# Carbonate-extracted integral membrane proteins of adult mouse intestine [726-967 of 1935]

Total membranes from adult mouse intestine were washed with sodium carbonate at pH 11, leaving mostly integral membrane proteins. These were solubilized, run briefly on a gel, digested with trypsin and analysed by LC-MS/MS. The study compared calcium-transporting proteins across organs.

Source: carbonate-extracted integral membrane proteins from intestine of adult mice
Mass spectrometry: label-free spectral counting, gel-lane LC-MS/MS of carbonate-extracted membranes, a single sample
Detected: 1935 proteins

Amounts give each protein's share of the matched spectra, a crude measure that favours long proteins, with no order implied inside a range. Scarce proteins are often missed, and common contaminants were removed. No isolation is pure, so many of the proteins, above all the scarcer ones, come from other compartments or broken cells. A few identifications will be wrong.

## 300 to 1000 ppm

| Gene | Name | Annotated in |
| --- | --- | --- |
| 2010106E10Rik | RIKEN cDNA 2010106E10 gene |  |
| Abcb6 | ATP-binding cassette sub-family B member 6 | cell membrane and mitochondrion |
| Acbd5 | Acyl-CoA-binding domain-containing protein 5 | peroxisome |
| Acly | ATP-citrate synthase | cytoplasm and cytosol |
| Acsl3 | Fatty acid CoA ligase Acsl3 | mitochondrion and peroxisome |
| Actr3 | Actin-related protein 3 | cytoplasm and cytoskeleton |
| Aldh1a1 | Aldehyde dehydrogenase 1A1 | cytoplasm and cytosol |
| Aldoa | Fructose-bisphosphate aldolase A | cytoplasm and myofibril |
| Alg9 | Alpha-1,2-mannosyltransferase ALG9 | endoplasmic reticulum |
| Amfr | E3 ubiquitin-protein ligase AMFR | endoplasmic reticulum |
| Aoc1 | Diamine oxidase [copper-containing] | secreted and extracellular space |
| Ap2m1 | AP-2 complex subunit mu | cell membrane and membrane |
| Arf6 | ADP-ribosylation factor 6 | cytoplasm and cytosol |
| Atp2c1 | Calcium-transporting ATPase type 2C member 1 | Golgi |
| Atp5mf | ATP synthase F(0) complex subunit f, mitochondrial | mitochondrion |
| B2m | Beta-2-microglobulin | secreted |
| B3gnt3 | N-acetyllactosaminide beta-1,3-N-acetylglucosaminyltransferase 3 | Golgi |
| B4galt1 | Beta-1,4-galactosyltransferase 1 | Golgi and cell membrane |
| Bnip1 | Vesicle transport protein SEC20 | endoplasmic reticulum and mitochondrion |
| Cat | Catalase | peroxisome |
| Cd38 | ADP-ribosyl cyclase/cyclic ADP-ribose hydrolase 1 | membrane |
| Cers2 | Ceramide synthase 2 | endoplasmic reticulum |
| Cers6 | Ceramide synthase 6 | endoplasmic reticulum |
| Cib1 | Calcium and integrin-binding protein 1 | membrane and cell membrane |
| Cs | Citrate synthase, mitochondrial | mitochondrion |
| Ddx3x | ATP-dependent RNA helicase DDX3X | cell membrane and nucleus |
| Dlg1 | Disks large homolog 1 | cell membrane and basolateral cell membrane |
| Dlst | Dihydrolipoyllysine-residue succinyltransferase component of 2-oxoglutarate dehydrogenase complex, mitochondrial | mitochondrion and nucleus |
| Dmbt1 | Scavenger receptor cysteine-rich domain-containing protein DMBT1 | secreted and cytoplasmic vesicle |
| Dpm1 | Dolichol-phosphate mannosyltransferase subunit 1 | endoplasmic reticulum |
| Dsc2 | Desmocollin-2 | cell membrane and cell junction |
| Efnb1 | Ephrin-B1 | cell membrane and membrane raft |
| Eif4a1 | Eukaryotic initiation factor 4A-I | cytoplasm and perinuclear region |
| Emc2 | ER membrane protein complex subunit 2 | endoplasmic reticulum |
| Eppk1 | Epiplakin | cytoplasm and cytoskeleton |
| Erbb2 | Receptor tyrosine-protein kinase erbB-2 | cell membrane and cell projection |
| Ergic2 | Endoplasmic reticulum-Golgi intermediate compartment protein 2 | endoplasmic reticulum and Golgi |
| Erlec1 | Endoplasmic reticulum lectin 1 | endoplasmic reticulum |
| Fam162a | Protein FAM162A | mitochondrion |
| Fam20b | Glycosaminoglycan xylosylkinase | Golgi |
| Fam3b | Protein FAM3B | secreted |
| Fmo1 | Flavin-containing monooxygenase 1 | endoplasmic reticulum |
| Gal3st2 | Galactose-3-O-sulfotransferase 2 | Golgi |
| Gda | Guanine deaminase |  |
| Ggt5 | Glutathione hydrolase 5 proenzyme | membrane |
| Gng12 | Guanine nucleotide-binding protein G(I)/G(S)/G(O) subunit gamma-12 | cell membrane |
| Gnpat | Dihydroxyacetone phosphate acyltransferase | peroxisome |
| Gosr2 | Golgi SNAP receptor complex member 2 | Golgi and endoplasmic reticulum |
| Gpd1 | Glycerol-3-phosphate dehydrogenase [NAD(+)], cytoplasmic | cytoplasm |
| Gpi | Glucose-6-phosphate isomerase | cytoplasm and secreted |
| Gpx4 | Phospholipid hydroperoxide glutathione peroxidase GPX4 | mitochondrion and cytoplasm |
| Gramd1b | Protein Aster-B | endoplasmic reticulum and cell membrane |
| Gramd2b | GRAM domain-containing protein 2B |  |
| H2-Aa | H-2 class II histocompatibility antigen, A-B alpha chain | membrane |
| H2-Q2 | Histocompatibility 2, Q region locus 2 |  |
| H2-T3 | H-2 class I histocompatibility antigen, TLA(B) alpha chain | membrane |
| Hba-a1 | Alpha globin 1 |  |
| Hsd3b3 | 3 beta-hydroxysteroid dehydrogenase/Delta 5-->4-isomerase type 3 | endoplasmic reticulum and mitochondrion |
| Hspg2 | Basement membrane-specific heparan sulfate proteoglycan core protein | secreted and extracellular space |
| Ilk | Scaffold protein ILK | cell junction and focal adhesion |
| Itga5 | Integrin alpha-5 | cell membrane and cell junction |
| Itgal | Integrin alpha-L | cell membrane |
| Itgax | Integrin alpha-X | membrane |
| Iyd | Iodotyrosine deiodinase 1 | cell membrane and cytoplasmic vesicle membrane |
| Jak1 | Tyrosine-protein kinase JAK1 | endomembrane system |
| Kdsr | 3-ketodihydrosphingosine reductase | endoplasmic reticulum |
| Kiaa2013 | Uncharacterized protein KIAA2013 | membrane |
| Klc4 | Kinesin light chain 4 | cytoplasm and cytoskeleton |
| Lamp1 | Lysosome-associated membrane glycoprotein 1 | lysosome and endosome membrane |
| Lamtor1 | Ragulator complex protein LAMTOR1 | lysosome and late endosome membrane |
| Lpcat2 | Lysophosphatidylcholine acyltransferase 2 | endoplasmic reticulum and Golgi |
| Lrrc8a | Volume-regulated anion channel subunit LRRC8A | cell membrane and lysosome |
| Lss | Lanosterol synthase | endoplasmic reticulum |
| M6pr | Cation-dependent mannose-6-phosphate receptor | lysosome |
| Mcam | Cell surface glycoprotein MUC18 | membrane |
| Mfn1 | Mitofusin-1 | mitochondrion |
| Mgat2 | Alpha-1,6-mannosyl-glycoprotein 2-beta-N-acetylglucosaminyltransferase | Golgi |
| Mospd2 | Motile sperm domain-containing protein 2 | endoplasmic reticulum |
| Mtco1 | Cytochrome c oxidase subunit 1 | mitochondrion |
| Myadm | Myeloid-associated differentiation marker | membrane |
| Mylk | Myosin light chain kinase, smooth muscle | cytoplasm and cell projection |
| Ndufa7 | NADH dehydrogenase [ubiquinone] 1 alpha subcomplex subunit 7 | mitochondrion |
| Ndufb8 | NADH dehydrogenase [ubiquinone] 1 beta subcomplex subunit 8, mitochondrial | mitochondrion |
| Ndufs6 | NADH dehydrogenase [ubiquinone] iron-sulfur protein 6, mitochondrial | mitochondrion |
| Nherf1 | Na(+)/H(+) exchange regulatory cofactor NHE-RF1 | cytoplasm and apical cell membrane |
| Nlrp6 | NACHT, LRR and PYD domains-containing protein 6 | cytoplasm and inflammasome |
| Pdzd8 | PDZ domain-containing protein 8 | endoplasmic reticulum |
| Pex1 | Peroxisomal ATPase PEX1 | cytoplasm and cytosol |
| Pgd | 6-phosphogluconate dehydrogenase, decarboxylating | cytoplasm |
| Pkp3 | Plakophilin-3 | nucleus and cell junction |
| Plgrkt | Plasminogen receptor (KT) | cell membrane |
| Pycr3 | Pyrroline-5-carboxylate reductase 3 | cytoplasm |
| Qsox2 | Sulfhydryl oxidase 2 | membrane |
| Rab17 | Ras-related protein Rab-17 | recycling endosome membrane and melanosome |
| Rab21 | Ras-related protein Rab-21 | endoplasmic reticulum and Golgi |
| Rer1 | Protein RER1 | Golgi |
| Rp2 | Protein XRP2 | cell membrane and cell projection |
| Rpl13a | Large ribosomal subunit protein uL13 | cytoplasm |
| Rpl18 | Large ribosomal subunit protein eL18 | cytoplasm and cytosol |
| Rpl18a | Large ribosomal subunit protein eL20 | cytoplasm |
| Rpl21 | Large ribosomal subunit protein eL21 | cytoplasm and cytosol |
| Rpl23 | Large ribosomal subunit protein uL14 | cytoplasm |
| Rpl23a | Large ribosomal subunit protein uL23 | cytoplasm and nucleus |
| Rps11 | Small ribosomal subunit protein uS17 | cytoplasm and nucleus |
| Rps6 | Small ribosomal subunit protein eS6 | cytoplasm and nucleus |
| Rps7 | Small ribosomal subunit protein eS7 | cytoplasm and cytoskeleton |
| Rps9 | Small ribosomal subunit protein uS4 | cytoplasm and nucleus |
| Rusf1 | RUS family member 1 | membrane |
| Scfd1 | Sec1 family domain-containing protein 1 | cytoplasm and endoplasmic reticulum |
| Scn7a | Sodium channel protein type 7 subunit alpha | cell membrane |
| Sco1 | Protein SCO1 homolog, mitochondrial | mitochondrion |
| Sec11a | Signal peptidase complex catalytic subunit SEC11A | endoplasmic reticulum |
| Sfxn3 | Sideroflexin-3 | mitochondrion |
| Slc13a2 | Solute carrier family 13 member 2 | apical cell membrane |
| Slc22a18 | Solute carrier family 22 member 18 |  |
| Slc35d1 | Nucleotide sugar transporter SLC35D1 | endoplasmic reticulum |
| Slc5a11 | Sodium/myo-inositol cotransporter 2 | membrane and apical cell membrane |
| Slc9a1 | Sodium/hydrogen exchanger 1 | cell membrane and basolateral cell membrane |
| Slc9a3 | Sodium/hydrogen exchanger 3 | apical cell membrane and cell membrane |
| Snap23 | Synaptosomal-associated protein 23 | cell membrane and synapse |
| Synj2bp | Synaptojanin-2-binding protein | mitochondrion and cytoplasm |
| Syvn1 | E3 ubiquitin-protein ligase synoviolin | endoplasmic reticulum |
| Tapbpl | Tapasin-related protein | cell membrane and endoplasmic reticulum |
| Tgoln1 | Trans-Golgi network integral membrane protein 1 | cell membrane and Golgi |
| Tmem33 | Transmembrane protein 33 | endoplasmic reticulum and melanosome |
| Tmem41b | Transmembrane protein 41B | endoplasmic reticulum and endomembrane system |
| Tmt1b | Thiol S-methyltransferase TMT1B | endoplasmic reticulum and lipid droplet |
| Tpi1 | Triosephosphate isomerase | cytoplasm |
| Uba1 | Ubiquitin-like modifier-activating enzyme 1 | cytoplasm and mitochondrion |
| Uggt1 | UDP-glucose:glycoprotein glucosyltransferase 1 | endoplasmic reticulum |
| Use1 | Vesicle transport protein USE1 | endoplasmic reticulum |
| Vapb | Vesicle-associated membrane protein-associated protein B | endoplasmic reticulum |

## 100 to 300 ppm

| Gene name | Protein name | Annotated in |
| --- | --- | --- |
| Abcd4 | Lysosomal cobalamin transporter ABCD4 | endoplasmic reticulum and lysosome |
| Actn1 | Alpha-actinin-1 | cytoplasm and cytoskeleton |
| Adam17 | Disintegrin and metalloproteinase domain-containing protein 17 | cell membrane and secreted |
| Adgrg7 | Adhesion G-protein coupled receptor G7 | membrane |
| Aldh9a1 | 4-trimethylaminobutyraldehyde dehydrogenase | cytoplasm and cytosol |
| Ap1g1 | AP-1 complex subunit gamma-1 | Golgi and cytoplasmic vesicle |
| Ap2a2 | AP-2 complex subunit alpha-2 | cell membrane and membrane |
| Apoe | Apolipoprotein E | secreted and extracellular space |
| Arf3 | ADP-ribosylation factor 3 | Golgi and cytoplasm |
| Arl6ip5 | PRA1 family protein 3 | endoplasmic reticulum and cell membrane |
| Atp5me | ATP synthase F(0) complex subunit e, mitochondrial | mitochondrion |
| Atp6ap2 | Renin receptor | endoplasmic reticulum and lysosome |
| Atp6v1e1 | V-type proton ATPase subunit E 1 | apical cell membrane and cytoplasmic vesicle |
| Bcl2l13 | Bcl-2-like protein 13 | mitochondrion |
| Bcs1l | Mitochondrial chaperone BCS1 | mitochondrion |
| Ca4 | Carbonic anhydrase 4 | cell membrane |
| Cap1 | Adenylyl cyclase-associated protein 1 | cell membrane |
| Card19 | Caspase recruitment domain-containing protein 19 | endoplasmic reticulum and mitochondrion |
| Ccdc90b | Coiled-coil domain-containing protein 90B, mitochondrial | mitochondrion |
| Cd151 | CD151 antigen | cell membrane |
| Cd82 | CD82 antigen | cell membrane and cytoplasmic vesicle |
| Cdipt | CDP-diacylglycerol--inositol 3-phosphatidyltransferase | endoplasmic reticulum and cell membrane |
| Ckb | Creatine kinase B-type | cytoplasm and cytosol |
| Clca3b | Chloride channel accessory 3B |  |
| Clcc1 | Chloride channel CLIC-like protein 1 | endoplasmic reticulum |
| Cldn3 | Claudin-3 | cell junction and tight junction |
| Cldn7 | Claudin-7 | cell membrane and basolateral cell membrane |
| Cox15 | Heme A synthase COX15 | mitochondrion |
| Csnk1g3 | Casein kinase I isoform gamma-3 | cytoplasm |
| Cyb5r1 | NADH-cytochrome b5 reductase 1 | membrane |
| Cyp2b13 | Cytochrome P450 |  |
| Dnaja1 | DnaJ homolog subfamily A member 1 | membrane and cytoplasm |
| Dysf | Dysferlin | cell membrane and sarcolemma |
| Emc3 | ER membrane protein complex subunit 3 | endoplasmic reticulum |
| Emc8 | ER membrane protein complex subunit 8 | endoplasmic reticulum |
| Ephx2 | Bifunctional epoxide hydrolase 2 | cytoplasm and peroxisome |
| Ergic3 | Endoplasmic reticulum-Golgi intermediate compartment protein 3 | endoplasmic reticulum and Golgi |
| Farp1 | FERM, ARHGEF and pleckstrin domain-containing protein 1 | cell membrane and synapse |
| Got2 | Aspartate aminotransferase, mitochondrial | mitochondrion and cell membrane |
| Gpr39 | G-protein coupled receptor 39 | cell membrane |
| Hacd2 | Very-long-chain (3R)-3-hydroxyacyl-CoA dehydratase 2 | endoplasmic reticulum |
| Hadh | Hydroxyacyl-coenzyme A dehydrogenase, mitochondrial | mitochondrion and nucleus |
| Hp1bp3 | Heterochromatin protein 1-binding protein 3 | nucleus and chromosome |
| Hras | GTPase HRas | cell membrane and Golgi |
| Hsd17b7 | 3-keto-steroid reductase/17-beta-hydroxysteroid dehydrogenase 7 | endoplasmic reticulum |
| Hspd1 | 60 kDa heat shock protein, mitochondrial | mitochondrion |
| Idh1 | Isocitrate dehydrogenase [NADP] cytoplasmic | cytoplasm and cytosol |
| Inpp5a | Inositol polyphosphate-5-phosphatase A | cell membrane and cell projection |
| Itgb3 | Integrin beta-3 | cell membrane and cell projection |
| Itm2b | Integral membrane protein 2B | Golgi and cell membrane |
| L1cam | Neural cell adhesion molecule L1 | cell membrane and cell projection |
| Lamb1 | Laminin subunit beta-1 | secreted and extracellular space |
| Lnpk | Endoplasmic reticulum junction formation protein lunapark | endoplasmic reticulum |
| Lpar1 | Lysophosphatidic acid receptor 1 | cell surface and cell membrane |
| Marchf5 | E3 ubiquitin-protein ligase MARCHF5 | mitochondrion and endoplasmic reticulum |
| Mdh1 | Malate dehydrogenase, cytoplasmic | cytoplasm and cytosol |
| Myl12b | Myosin regulatory light chain 12B |  |
| Ncstn | Nicastrin | membrane and cytoplasmic vesicle membrane |
| Ndufb11 | NADH dehydrogenase [ubiquinone] 1 beta subcomplex subunit 11, mitochondrial | mitochondrion |
| Ndufb4 | NADH dehydrogenase [ubiquinone] 1 beta subcomplex subunit 4 | mitochondrion |
| Ndufb7 | NADH dehydrogenase [ubiquinone] 1 beta subcomplex subunit 7 | mitochondrion |
| Nectin2 | Nectin-2 | cell membrane |
| Nfxl1 | Nuclear transcription factor, X-box binding-like 1 |  |
| Nucb1 | Nucleobindin-1 | Golgi and cytoplasm |
| Numb | Protein numb homolog | cell membrane and endosome membrane |
| Oas1a | 2'-5'-oligoadenylate synthase 1A | cytoplasm and mitochondrion |
| Pdia6 | Protein disulfide-isomerase A6 | endoplasmic reticulum and cell membrane |
| Pi4k2b | Phosphatidylinositol 4-kinase type 2-beta | cytoplasm and cytosol |
| Prodh | Proline dehydrogenase 1, mitochondrial | mitochondrion |
| Ptges2 | Prostaglandin E synthase 2 | Golgi and nucleus |
| Ptprg | Receptor-type tyrosine-protein phosphatase gamma | membrane |
| Rab25 | Ras-related protein Rab-25 | cell membrane and cell projection |
| Rab5a | Ras-related protein Rab-5A | cell membrane and early endosome membrane |
| Ran | GTP-binding nuclear protein Ran | nucleus and cytoplasm |
| Rpl14 | Large ribosomal subunit protein eL14 | cytoplasm |
| Rpl28 | Large ribosomal subunit protein eL28 | cytoplasm |
| Rpl35a | Large ribosomal subunit protein eL33 | cytoplasm |
| Rplp0 | Large ribosomal subunit protein uL10 | nucleus and cytoplasm |
| Rps2 | Small ribosomal subunit protein uS5 | cytoplasm and nucleus |
| Rps8 | Small ribosomal subunit protein eS8 | cytoplasm and membrane |
| Sccpdh | Saccharopine dehydrogenase-like oxidoreductase |  |
| Scrib | Protein scribble homolog | cell membrane and cell junction |
| Sdhb | Succinate dehydrogenase [ubiquinone] iron-sulfur subunit, mitochondrial | mitochondrion |
| Sec23a | Protein transport protein Sec23A | cytoplasmic vesicle and copii-coated vesicle membrane |
| Sgcd | Delta-sarcoglycan | cell membrane and sarcolemma |
| Slc26a3 | Chloride anion exchanger | apical cell membrane and membrane |
| Slc2a5 | Solute carrier family 2, facilitated glucose transporter member 5 | apical cell membrane and cell membrane |
| Slc2a9 | Solute carrier family 2, facilitated glucose transporter member 9 | basolateral cell membrane and apical cell membrane |
| Slc37a4 | Solute carrier family 37 (glucose-6-phosphate transporter), member 4 |  |
| Slc39a4 | Zinc transporter ZIP4 | cell membrane and recycling endosome membrane |
| Slc39a7 | Zinc transporter SLC39A7 | endoplasmic reticulum and Golgi |
| Smim24 | Small integral membrane protein 24 | membrane |
| Sorl1 | Sortilin-related receptor | Golgi and endosome membrane |
| Ssr4 | Translocon-associated protein subunit delta | endoplasmic reticulum |
| Stx3 | Syntaxin-3 | membrane and photoreceptor inner segment |
| Tex264 | Testis-expressed protein 264 homolog | endoplasmic reticulum and cytoplasmic vesicle |
| Tlr3 | Toll-like receptor 3 | endoplasmic reticulum and endosome membrane |
| Tmc4 | Voltage-gated chloride channel TMC4 | membrane |
| Tmcc1 | Transmembrane and coiled-coil domains protein 1 | endoplasmic reticulum |
| Tmem236 | Transmembrane protein 236 | membrane |
| Tmem30b | Cell cycle control protein 50B | cell membrane |
| Tmtc3 | Protein O-mannosyl-transferase TMTC3 | membrane and endoplasmic reticulum |
| Tspan8 | Tetraspanin-8 | cell membrane |
| Tubb5 | Tubulin beta-5 chain | cytoplasm and cytoskeleton |
| Unc93b1 | Protein unc-93 homolog B1 | endoplasmic reticulum and endosome |
| Vti1b | Vesicle transport through interaction with t-SNAREs homolog 1B | early endosome membrane and late endosome membrane |
| Ykt6 | Synaptobrevin homolog YKT6 | cytoplasm and cytosol |
| Yme1l1 | ATP-dependent zinc metalloprotease YME1L1 | mitochondrion |
| Zg16 | Zymogen granule membrane protein 16 | secreted and extracellular space |
| Zw10 | Centromere/kinetochore protein zw10 homolog | cytoplasm and endoplasmic reticulum |